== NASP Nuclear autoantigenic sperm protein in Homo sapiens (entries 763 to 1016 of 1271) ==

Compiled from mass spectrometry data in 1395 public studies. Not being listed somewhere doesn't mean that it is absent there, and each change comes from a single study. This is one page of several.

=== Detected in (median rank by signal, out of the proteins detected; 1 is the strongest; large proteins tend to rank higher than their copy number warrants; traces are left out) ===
hippocampus	#2700 of 4100 (1 study)
mature monocyte-derived dendritic cells (Homo sapiens with human herpesvirus 1)	#2600 of 3800 (1 study)
kidney cortex	#3300 of 6200 (1 study)
monocyte-derived mature dendritic cells (Homo sapiens with Human alphaherpesvirus 1)	#2600 of 3900 (1 study)
nasal mucosa	#2700 of 4000 (1 study)
monocyte-derived mature dendritic cells	#2700 of 3900 (1 study)
anterior lens capsule	#3200 of 5500 (1 study)
frontal cortex	#2800 of 4100 (1 study)
hippocampal graft (Homo sapiens with Mus musculus)	#3900 of 7600 (1 study)
intermediate monocytes	#2900 of 4100 (1 study)
interventricular septum	#3600 of 5400 (1 study)
jejunal enterocytes	#4000 of 6200 (1 study)

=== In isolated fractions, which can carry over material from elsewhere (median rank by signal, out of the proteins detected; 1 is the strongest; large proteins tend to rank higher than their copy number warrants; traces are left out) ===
MDS-L cells, nucleus	#13 of 2400 (1 study)
tumoroids, culture medium	#17 of 760 (1 study)
colorectal cancer cell lines, culture medium	#94 of 4100 (1 study)
naive pluripotent stem cells, chromatin	#120 of 5600 (1 study)
HEK293 cells, culture medium	#70 of 1900 (2 studies, 41 to 98)
HEK293 cells, soluble fraction	#110 of 4300 (1 study)
Man-13 embryonic stem cells, culture medium	#80 of 2300 (1 study)
HEK293T cells, gel filtration complex fractions	#66 of 1500 (1 study)
K562 cells, NP-40-soluble fraction	#140 of 5400 (1 study)
MEG-01 cells, secretome	#92 of 2300 (1 study)
Huh7 cells, cytoplasm	#150 of 5700 (1 study)
T-47D cells, extracellular vesicles	#55 of 690 (1 study)
HEK293F cells, cytosol	#120 of 2900 (1 study)
fibroblasts, cytosol (Homo sapiens with Murine respirovirus)	#180 of 5900 (1 study)
fibroblasts, cytosol	#190 of 6100 (1 study)
HEK293 cells, cytosol	#120 of 2200 (2 studies, 110 to 120)
U937 cells, culture medium	#120 of 2100 (1 study)
lung cancer cell lines, culture medium	#160 of 4100 (1 study)
HCT116 cells, cytoplasm	#170 of 3000 (2 studies, 120 to 220)
SU-DHL-5 cells, chromatin	#180 of 3400 (1 study)
LS1034 cells, culture medium	#260 of 5700 (1 study)
THP-1 macrophages, culture medium	#72 of 430 (1 study)
BLaER1 cells, chromatin	#250 of 4800 (1 study)
PANC-1 cells, culture medium	#190 of 2800 (1 study)
H522 cells, culture medium	#130 of 1300 (1 study)
U2OS cells, nucleus	#200 of 3100 (1 study)
3D bone model, culture medium	#170 of 2300 (1 study)
brain microvascular endothelial cells, culture medium	#150 of 1700 (1 study)
HNSCC cell lines, culture medium	#210 of 3000 (1 study)
HEK293T cells, microsomes	#320 of 6400 (1 study)
HEK293F cells, cytoplasm	#310 of 5700 (1 study)
fetal cortex cerebroids, cellular CHAPS-soluble fraction	#210 of 2700 (1 study)
JEG-3 cells, extracellular vesicles (Homo sapiens with Zika virus)	#170 of 1600 (1 study)
cancer-associated fibroblasts, culture medium	#280 of 4100 (1 study)
fibroblasts, nucleus	#360 of 6600 (1 study)
KU812 cells, RNA-binding proteome	#170 of 1400 (1 study)
1411H cells, culture medium	#140 of 990 (1 study)
KG-1a cells, SMA-resistant membranes	#240 of 2700 (1 study)
Expi293F cells, extracellular vesicles	#250 of 2900 (1 study)
C-33 A cells, cytoplasm	#230 of 2300 (1 study)
SUIT-2 cells, culture medium	#210 of 1900 (1 study)
MIA PaCa-2 cells, soluble fraction	#220 of 2000 (1 study)
glioblastoma cells, culture medium	#240 of 2300 (2 studies, 140 to 340)
BxPC-3 cells, culture medium	#260 of 2600 (1 study)
induced pluripotent stem cells, culture medium	#200 of 1600 (1 study)
H1703 cells, culture medium	#170 of 1100 (1 study)
fibroblasts, nucleus (Homo sapiens with Murine respirovirus)	#430 of 6600 (1 study)
pancreatic cancer cell lines, culture medium	#290 of 2900 (2 studies, 140 to 430)
JEG-3 cells, extracellular vesicles	#210 of 1600 (1 study)
NCI-H2081 cells, culture medium	#200 of 1400 (1 study)
MDA-MB-231 cells, culture medium	#290 of 3000 (1 study)
Jurkat cells, extracellular vesicles	#360 of 4600 (1 study)
Ewing sarcoma xenograft tumors, plasma membrane (Homo sapiens with Mus musculus)	#230 of 1800 (1 study)
WI-26 fibroblasts, culture medium	#240 of 2000 (1 study)
MDA-MB-231 cells, sheddome supernatant	#250 of 2100 (1 study)
RKO cells, culture medium	#260 of 2200 (1 study)
MIA PaCa-2 cells, culture medium	#300 of 2600 (2 studies, 220 to 370)
pancreatic cancer cells, culture medium	#240 of 1300 (1 study)
MCF-7 cells, extracellular vesicles	#290 of 2000 (1 study)
breast cancer bone metastatic cells, Dact1 condensates	#220 of 1100 (1 study)
SW480 cells, culture medium	#410 of 3700 (2 studies, 360 to 460)
Huh7 cells, culture medium	#260 of 1400 (1 study)
pancreatic cancer cell lines, nucleus	#370 of 2800 (1 study)
pancreatic ductal adenocarcinoma cells, secretome	#400 of 3100 (1 study)
HCT116 cells, culture medium	#360 of 2400 (2 studies, 240 to 480)
iPSC-derived cardiomyocytes, culture medium	#290 of 1500 (1 study)
BEAS-2B cells, cytoplasm	#450 of 3800 (1 study)
HS-5 cells, culture medium	#320 of 1900 (1 study)
HL-60 cells, nucleus	#340 of 1900 (1 study)
neuroblastoma tumoroids, culture medium	#280 of 1200 (1 study)
RPE1 cells, DNA-protein cross-links	#380 of 2200 (1 study)
HCT116 cells, nucleus	#500 of 3500 (1 study)
SW1573 cells, culture medium	#260 of 970 (1 study)
MDA-MB-231 cells, membranes	#550 of 4300 (1 study)
A431 cells, culture medium	#290 of 1100 (1 study)
pancreatic cancer cell lines, cell surface	#510 of 3600 (1 study)
iPSC-derived astrocytes, culture medium	#480 of 3100 (1 study)
HEK293 cells, nucleoplasm	#530 of 3700 (2 studies, 330 to 730)
Jurkat cells, SMA-resistant membranes	#340 of 1500 (1 study)
kidney organoids, extracellular matrix	#530 of 3500 (1 study)
apoptotic bodies, extracellular vesicles	#440 of 2200 (1 study)
pancreatic cancer stem cells, culture medium	#350 of 1400 (1 study)
colorectal cancer organoids, culture medium	#580 of 3700 (1 study)
HBEC34-KT cells, culture medium	#360 of 1400 (1 study)
H1975 cells, culture medium	#340 of 1200 (1 study)
HEK293T cells, culture medium	#390 of 1600 (1 study)
MDA-MB-231 cells, cytosol	#660 of 4200 (1 study)
THP-1 cells, culture medium	#450 of 2000 (1 study)
A549 cells, culture medium	#550 of 2900 (2 studies, 320 to 780)
HaCaT cells, culture medium	#380 of 1300 (1 study)
HT-29 cells, culture medium	#490 of 2200 (1 study)
HEK293T cells, FUS droplets	#520 of 2400 (1 study)
LoVo cells, culture medium	#500 of 2100 (1 study)
HPDE cells, culture medium	#480 of 2000 (1 study)
HEK293F cells, sucrose cushion pellet	#490 of 2000 (1 study)
breast cancer cell lines, culture medium	#420 of 1500 (1 study)
Caco-2 cells, culture medium	#520 of 2200 (1 study)
iPSC-derived motor neurons, synaptosomes	#650 of 3300 (1 study)
HD-MB03 cells, nucleus	#530 of 2200 (1 study)
OMM2.5 cells, extracellular vesicles	#460 of 1600 (1 study)
COLO 205 cells, culture medium	#550 of 2200 (1 study)
umbilical vein endothelial cells, mitochondria (Homo sapiens with Acinetobacter baumannii)	#610 of 2600 (1 study)
neuroblastoma xenograft, plasma membrane	#820 of 4400 (1 study)
KM12L4a cells, culture medium	#690 of 2700 (1 study)
HEK293 cells, polysome fractions 11-20	#640 of 2300 (1 study)
HCT116 cells, membranes	#870 of 3800 (1 study)
fetal cortex cerebroids, soluble ECM fraction	#750 of 2800 (1 study)
MDA-MB-468 cells, culture medium	#700 of 2400 (1 study)
KE-37 cells, centrosomes	#790 of 3000 (1 study)
induced pluripotent stem cells, mitochondria-enriched membranes	#850 of 3300 (1 study)
U2OS cells, mitochondria-enriched membranes	#950 of 3900 (1 study)
ASC52telo cells, extracellular vesicles	#940 of 3700 (1 study)
HEK293F cells, nucleus	#1100 of 5100 (1 study)
vascular smooth muscle cells, extracellular vesicles	#990 of 3900 (1 study)
engineered vascular tissue, soluble extract	#1500 of 8100 (1 study)
HEK293T cells, extracellular vesicles	#1100 of 4200 (1 study)
NGP cells, plasma membrane	#1200 of 5500 (1 study)
K562 cells, lysosomal insoluble fraction	#990 of 3600 (1 study)
K562 cells, lysosomes	#1000 of 3700 (1 study)
foreskin fibroblasts, cytoplasm	#1300 of 5900 (1 study)
LAPC-4 cells, extracellular vesicles	#1300 of 5600 (1 study)
16HBE14o- cells, microvesicles	#1100 of 3800 (1 study)
hippocampus, lysis buffer extract	#1200 of 4300 (1 study)
retina, lysis buffer extract	#1300 of 4400 (1 study)
NB-EBC1 cells, plasma membrane	#1400 of 5000 (1 study)
SH-SY5Y cells, plasma membrane	#1400 of 4600 (1 study)
IMR-90 cells, soluble fraction	#2100 of 7100 (1 study)

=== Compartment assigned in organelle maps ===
cytosol	U2OS cells, HEK293 cells, SGBS adipocytes, THP-1 cells, iNeurons, HaCaT cells, CFBE41o- cells, A549 cells
nucleus	NCI-H1568 cells, NCI-H1975 cells, NCI-H2009 cells, SGBS preadipocytes, HCT116 cells

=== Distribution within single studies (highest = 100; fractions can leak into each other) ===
bone cancer cell lines 100, urinary tract cancer cells 89, ovary cancer cell lines 70, haematopoietic and lymphoid cancer cell lines 67, down to prostate cancer cell lines 38
HCC1187 cells 100, HCC70 cells 45, BT-549 cells 41, HCC1569 cells 40, down to LCC2 cells 28
HCC1599 cells 100, BT-549 cells 89, SUM185PE cells 82, MDA-MB-453 cells 78, down to HCC2157 cells 49
induced pluripotent stem cells 100, neural progenitor cells 54, cortical neurons 10
liver sinusoidal endothelial cells 100, Kupffer cells 60, hepatic stellate cells 19, hepatocytes 13
embryoid bodies 100, induced pluripotent stem cells 90, foreskin fibroblasts 19
induced pluripotent stem cells 100, RKO cells 49, HT-29 cells 30
embryonic stem cells 100, embryoid bodies 91, foreskin fibroblasts 36
embryonic stem cells 100, embryoid bodies 83, foreskin fibroblasts 30
SUP-B15 cells cell surface 100, REH cells cell surface 72, BV-173 cells cell surface 61, RS4;11 cells cell surface 61, down to BEL-1 cells cell surface 14
SET-2 cells 100, KG-1a cells 69, THP-1 cells 59, OCI-AML2 cells 57, down to OCI-AML3 cells 29
RPMI-7951 cells 100, A375 cells 98, SH-4 cells 68, G-361 cells 55, down to SK-MEL-3 cells 45
697 cells 100, COG-LL-402h cells 97, Kasumi-9 cells 91, SUP-B15 cells 88, down to TALL-104 cells 13
COR-L24 cells 100, KYSE-270 cells 62, SU.86.86 cells 24, TT cells 14
MIA PaCa-2 cells 100, PL45 cells 61, Hs 766T cells 53, AsPC-1 cells 40
embryonic stem cells 100, 2102Ep cells 65, foreskin fibroblasts 3
induced pluripotent stem cells 100, HUVEC 23, iPSC-derived endothelial cells 16
fractions of trophectoderm stem cells: whole 100
stromal vascular fraction 100, white adipose tissue 51, adipocytes 20
HEK293T cells 100, U2OS cells 99, HCT116 cells 56, RPE1 cells 34
PH5CH hepatocytes 100, HLE cells 88, HuH-6 cells 79, Hep3B cells 63, down to PLC/PRF/5 cells 25
K562 cells 100, NCI-H1975 cells 96, MCF7 cells 64, SK-MEL-2 cells 62, down to Jurkat cells 20
colorectal cancer cell lines culture medium 100, lung cancer cell lines culture medium 77, pancreatic cancer cell lines culture medium 75, cancer-associated fibroblasts culture medium 53
PANC-1 cells 100, HPAC cells 93, MIA PaCa-2 cells 86, SW1990 cells 82, down to AsPC-1 cells 49
PH5CH-LTm cells 100, PH5CM-LTb1 cells 91, PH5CH cells 60, HLE cells 53, down to PLC/PRF/5 cells 15
NCI-H23 cells culture medium 100, NCI-H1975 cells culture medium 80, NCI-H1437 cells culture medium 46
GIN8 cells 100, GIN28 cells 58, astrocytes 30
GIN28 cells membranes 100, GIN8 cells membranes 82, astrocytes membranes 43, GIN31 cells membranes 28
PANC-1 cells 100, PANC-1 and stellate cell co-culture 83, pancreatic stellate cells 5
PANC-1 cells 100, PANC-1 and stellate cell co-culture 89, pancreatic stellate cells 1
IGROV1 cells 100, A2780 cells 100, KURAMOCHI cells 82, NIH:OVCAR-3 cells 54, down to SK-OV-3 cells 35
gastric tumor tissue immune cells 100, gastric tumor tissue 46, gastric tumor stroma 43
fractions of neural stem cells: cytosol 100, whole 90, nucleus 16
BT-549 cells 100, MCF10A cells 46, MDA-MB-231 cells 41
fractions of HEK293T cells: whole 100, microsomes 52, REEP5-positive ER membrane vesicles 26
fractions of HEK293T cells: whole 100, microsomes 36, SEC61b-positive ER membrane vesicles 22
fractions of MDA-MB-231 cells: large extracellular vesicles 100, motile vesicles 39, small extracellular vesicles 34, blebbisomes 33

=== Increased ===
SARS-CoV-2 infection vs mock [primary human brain astrocytes cultured from healthy cortical tissue]: 1.6× (n=3)
HIV-1 and SARS-CoV-2 co-infection vs mock [primary human brain astrocytes cultured from healthy cortical tissue]: 1.8× (n=3)
EBV infection (2 days) vs uninfected [primary B cells isolated from human peripheral blood and cultured]: 1.6× (n=3)
EBV infection (4 days) vs uninfected [primary B cells isolated from human peripheral blood and cultured]: 2.8× (n=3)
EBV infection (7 days) vs uninfected [primary B cells isolated from human peripheral blood and cultured]: 2.6× (n=3)
EBV infection (14 days) vs uninfected [primary B cells isolated from human peripheral blood and cultured]: 1.8× (n=3)
EBV infection (28 days) vs uninfected [primary B cells isolated from human peripheral blood and cultured]: 1.6× (n=3)
24 h after induction vs uninduced, both DMSO vehicle [chromatin fraction of human BLaER1 cells]: 1.9× (n=3)
BT-549 triple-negative breast cancer cells vs non-tumorigenic MCF-10A cells [human BT-549 breast cancer cells vs human MCF-10A breast epithelial cells]: 2.1× (n=9)
3D culture vs 2D culture [human C3A hepatocellular carcinoma cells]: 2.4× (n=3)
active eosinophilic esophagitis vs controls without active disease [esophageal biopsies from people]: 1.6× (n=15)
invasive carcinoma vs FOXJ1-negative epithelium [laser-microdissected epithelial cells from human fallopian tube lesions and high-grade serous carcinoma]: 1.6× (n=6)
5 µM FRB44 vs untreated [patient-derived GNS166 glioma stem cells cultured as adherent neural stem cell cultures]: 1.6× (n=4)
GTPBP8 knockout vs wild type [mitochondria isolated from human HEK293 cells]: 2.1× (n=3)
PNPLA3-I148M vs wild-type PNPLA3 [human Hep3B hepatoma cells with endogenous PNPLA3 (HiBiT-tagged)]: 1.4× (n=8)
PNPLA3-I148M vs wild-type PNPLA3, both treated with oleic acid for 16 h [human Hep3B hepatoma cells with endogenous PNPLA3 (HiBiT-tagged)]: 1.4× (n=8)
HNF4A DNA-binding domain deletion vs wild type, at day 16 [immature hepatocytes (day 16 of differentiation) derived from human embryonic stem cells]: 2× (n=4)
iPSC 201B7 vs parental dermal fibroblasts [human induced pluripotent stem cells 201B7 vs human dermal fibroblasts HDF1388 in culture]: 11× (n=3)
JC polyomavirus infection (day 14) vs mock infection [small extracellular vesicles from the supernatant of human iPSC-derived astrocytes]: 7× (n=4)
JC polyomavirus infection (day 21) vs mock infection [small extracellular vesicles from the supernatant of human iPSC-derived astrocytes]: 41× (n=4)
JC polyomavirus infection (day 28) vs mock infection [small extracellular vesicles from the supernatant of human iPSC-derived astrocytes]: 21× (n=4)
chronic BRAF-inhibitor resistant vs parental, both DMSO-treated [human K029A melanoma cells]: 1.4× (n=3)
hepatocellular carcinoma tumor vs adjacent non-tumor tissue [liver tissue from patients with hepatocellular carcinoma]: 1.9× (n=124)
hepatocellular carcinoma tumor vs matched adjacent non-tumor tissue [liver tissue of hepatocellular carcinoma patients]: 2.4× (n=8)
lymphocyte-rich hepatocellular carcinoma vs adjacent normal tissue [formalin-fixed paraffin-embedded liver tissue from patients with hepatocellular carcinoma]: 2.1× (n=13)
large cell carcinoma vs adenocarcinoma [early-stage non-small cell lung cancer tumours]: 1.3× (n=22)
large cell neuroendocrine carcinoma vs adenocarcinoma [early-stage non-small cell lung cancer tumours]: 1.6× (n=10)
LPS (100 ng/ml, 4 h) vs unstimulated [CD14+ monocytes purified from human peripheral blood and cultured 4 h in RPMI with 5% FCS]: 2.1× (n=5)
acinar cell carcinoma vs normal [formalin-fixed paraffin-embedded pancreas tissue from people]: 1.6× (n=9)
pancreatoblastoma vs normal [formalin-fixed paraffin-embedded pancreas tissue from people]: 5.5× (n=9)
pancreatic ductal adenocarcinoma vs normal [formalin-fixed paraffin-embedded pancreas tissue from people]: 1.7× (n=9)
pancreatoblastoma vs acinar cell carcinoma [formalin-fixed paraffin-embedded pancreas tissue from people]: 2.8× (n=10)
5 uM brequinar (7 days) vs DMSO [human PaTu-8902 pancreatic cancer cells]: 1.4× (n=3)
STAU1 knockdown vs control [human RD embryonal rhabdomyosarcoma cells]: 2.4× (n=3)
48 h after enzymatic dissociation vs undissociated monolayer [human induced pluripotent stem cell-derived retinal pigment epithelium monolayers]: 2× (n=3)
500 nM decitabine vs untreated [human SKOV3-IP1 ovarian cancer cells]: 1.6× (n=3)
periprosthetic joint infection vs non-infectious arthroplasty failure [sonicate fluid from arthroplasty components removed at revision surgery from people]: 1.7× (n=24)
H2O2 (60 min) vs untreated [chromatin fraction of human U2OS cells]: 1.9× (n=4)
fibroid vs myometrium [uterine fibroid tissue from women undergoing surgery vs uterine myometrium tissue from women undergoing surgery for uterine fibroids]: 1.5× (n=39)

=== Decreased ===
6 Gy irradiation (48 h) vs untreated, in PBRM1 knockout cells [human 1BR3-hTERT immortalized fibroblasts]: 1.6× (n=2)
actinomycin D + nutlin-3a vs untreated [human A549 lung carcinoma cells (lysate)]: 2.6× (n=3)
bleomycin (60 ug/mL, 72 h) vs DMSO control [human A549 lung adenocarcinoma cells]: 2.3× (n=5)
osteogenic induction for 14 days vs growth medium (day 0), mock control cells [human ASC/TERT1 adipose-derived mesenchymal stem cells carrying an empty vector]: 2.2× (n=3)
osteogenic induction for 14 days vs growth medium (day 0), control shRNA cells [human ASC/TERT1 adipose-derived mesenchymal stem cells carrying a control shRNA vector]: 2.2× (n=3)
day 25 vs day 0 of differentiation [human cerebral organoids derived from stem cells]: 1.7× (n=4)
day 43 vs day 0 of differentiation [human cerebral organoids derived from stem cells]: 1.8× (n=4)
day 70 vs day 0 of differentiation [human cerebral organoids derived from stem cells]: 3× (n=4)
day 120 vs day 0 of differentiation [human cerebral organoids derived from stem cells]: 3.7× (n=4)
inflamed Crohn's disease vs non-IBD control [colon mucosa from surgical resections of humans]: 1.7× (n=8)
differentiated cells vs stem cells [differentiated epithelial cells of human colon organoids grown in vitro vs stem cells of human colon organoids grown in vitro]: 1.7× (n=3)
neurons vs neural progenitor cells [cortical neurons differentiated from human induced pluripotent stem cells vs neural progenitor cells differentiated from human induced pluripotent stem cells]: 5.6× (n=6)
cortical organoids (IDMA medium) vs undifferentiated iPSCs [10-week cortical organoids differentiated from human induced pluripotent stem cells vs human induced pluripotent stem cells (UCLiOO017-A-1 line)]: 17× (n=3)
cortical organoids (BrainPhys medium) vs undifferentiated iPSCs [10-week cortical organoids differentiated from human induced pluripotent stem cells vs human induced pluripotent stem cells (UCLiOO017-A-1 line)]: 110× (n=3)
STM METTL3 inhibitor vs DMSO [cultured human cells]: 1.5× (n=4)
30 days of differentiation vs undifferentiated stem cells [human neocortex-derived neuroepithelial stem cell cultures]: 2.9× (n=3)
60 days of differentiation vs undifferentiated stem cells [human neocortex-derived neuroepithelial stem cell cultures]: 4.1× (n=3)
90 days of differentiation vs undifferentiated stem cells [human neocortex-derived neuroepithelial stem cell cultures]: 4.5× (n=3)
120 days of differentiation vs undifferentiated stem cells [human neocortex-derived neuroepithelial stem cell cultures]: 5.7× (n=2)
rosiglitazone vs solvent control [adipocytes differentiated in culture from stromal vascular fraction cells of human subcutaneous adipose tissue]: 1.7× (n=7)
doxycycline-induced EWSR1-FLI1 knockdown vs untreated [human EW-22 Ewing sarcoma cells with doxycycline-inducible EWSR1-FLI1 shRNA]: 1.8× (n=3)
differentiated glioma cells vs glioma stem-like cells [conditioned medium of patient-derived human glioblastoma cell lines MGG4, MGG6 and MGG8]: 3.4× (n=3)
V8 protease (24 h) vs vehicle control [culture medium of human HaCaT keratinocytes]: 5.7× (n=5)
gefitinib-resistant HCC827/GR vs parental HCC827 [human HCC827 lung adenocarcinoma cells]: 2.7× (n=3)
TGFB1 (10 ng/mL, 48 h) vs untreated [human HCCLM3 hepatocellular carcinoma cells]: 1.7× (n=3)
TSPAN3 overexpression vs CD63 overexpression [extracellular vesicles from human HEK-293T cells]: 2.7× (n=3)
NDUFB10 knockout vs wild type [human HEK293T cells]: 1.7× (n=3)
MG132 vs DMSO in cysteine-free medium [human HEK293T cells]: 1.7× (n=4)
day 12 of hepatogenic differentiation vs day 0 undifferentiated [human induced pluripotent stem cells undergoing hepatogenic differentiation]: 8.1× (n=4)
day 12 of HC3X differentiation vs day 0 undifferentiated [human induced pluripotent stem cells undergoing hepatogenic differentiation]: 13× (n=4)
day 20 of HC3X differentiation vs day 0 undifferentiated [human induced pluripotent stem cells undergoing hepatogenic differentiation]: 36× (n=4)
HNF4A SUMO consensus motif mutant (K365R, D367A) vs wild type, at day 9 [hepatic progenitor cells (day 9 of differentiation) derived from human embryonic stem cells]: 2.5× (n=4)
narciclasine (24 h) vs DMSO [human HMC3 microglial cells]: 1.9× (n=3)
Torin2 (24 h) vs DMSO [human HMC3 microglial cells]: 1.7× (n=3)
PHD2 and GSTP1 double knockout vs control [human HT29 colorectal cancer cells]: 1.6× (n=3)
ionizing radiation-induced senescence vs proliferating cells [human hTERT RPE-1 retinal pigment epithelial cells]: 7.3× (n=4)
day 7 vs day 0 of differentiation [human imBMEP-A immortalized bone marrow erythroid progenitor cells]: 5.6× (n=8)